Macaca mulatta CAMK2B calcium/calmodulin-dependent protein kinase [F6PKZ8]

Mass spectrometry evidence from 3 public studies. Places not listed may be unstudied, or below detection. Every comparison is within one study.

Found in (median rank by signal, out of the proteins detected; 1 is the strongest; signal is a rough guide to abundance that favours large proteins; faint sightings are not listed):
• frontal pole: #100 of 6000 (1 study)
• hippocampus: #270 of 5800 (1 study)
• entorhinal cortex: #170 of 1300 (1 study)
• dorsolateral prefrontal cortex: #180 of 1100 (1 study)
• supramarginal gyrus: #620 of 6200 (1 study)
• hypothalamus: #630 of 6100 (1 study)
• superior temporal gyrus: #720 of 6000 (1 study)
• primary visual cortex: #380 of 1200 (1 study)
• pancreas: #1400 of 5300 (1 study)
• pituitary gland: #1900 of 7200 (1 study)
• heart: #2300 of 3300 (1 study)
• thyroid gland: #2900 of 5000 (1 study)
• kidney: #3200 of 5900 (1 study)

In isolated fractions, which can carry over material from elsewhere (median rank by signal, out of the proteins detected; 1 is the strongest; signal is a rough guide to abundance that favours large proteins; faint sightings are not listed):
• prefrontal cortex, heat-stable fraction: #370 of 1200 (1 study)